== Socs6 Suppressor of cytokine signaling 6 in Mus musculus ==

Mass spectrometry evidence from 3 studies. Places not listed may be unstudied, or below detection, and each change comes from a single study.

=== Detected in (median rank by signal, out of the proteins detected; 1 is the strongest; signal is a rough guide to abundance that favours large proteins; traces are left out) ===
- Hepa 1-6 cells — no. 2400 of 7800 (1 study)
- hepatoma cells — no. 4400 of 8600 (1 study)

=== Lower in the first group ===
- 6-AN/Cys@ZIF-8 (24 h) vs untreated, in mouse Hepa1-6 hepatoma cells: 1.7-fold (n=4)

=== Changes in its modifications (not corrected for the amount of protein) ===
- S159 phosphorylation (Q9JLY0): Fgfr2 lacking exon 18 overexpression vs GFP, in mouse NMuMG mammary epithelial cells stably expressing the indicated construct: 1.6-fold higher (n=4)